**ERLIN2 (Erlin), Felis catus [M3WMT2]**

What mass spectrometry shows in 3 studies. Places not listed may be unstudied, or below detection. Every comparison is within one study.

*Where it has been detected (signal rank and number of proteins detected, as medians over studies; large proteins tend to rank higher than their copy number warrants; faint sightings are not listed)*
  oocytes; rank 380 of 3200 (1 study)
  renal cortex; rank 1400 of 2600 (1 study)
  skeletal muscle; rank 1300 of 2100 (1 study)